**PA14_41970 Macro domain-containing protein, Pseudomonas aeruginosa**

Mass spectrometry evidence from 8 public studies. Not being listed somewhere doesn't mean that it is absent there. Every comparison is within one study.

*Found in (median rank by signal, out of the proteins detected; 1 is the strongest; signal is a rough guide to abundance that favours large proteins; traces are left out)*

• cultured cells [rank 700 of 2400 (7 studies, 220 to 2800)]

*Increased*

• 6 h vs 1 h of growth — Pseudomonas aeruginosa PA14 liquid cultures — 1.7-fold (n=4)

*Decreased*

• nutrient-replete growth vs 48 h nitrogen starvation — Pseudomonas aeruginosa UCBPP-PA14 cells in MOPS minimal medium — 2.1-fold (n=4)
• 3 h vs 1 h of growth — Pseudomonas aeruginosa PA14 liquid cultures — 2.1-fold (n=4)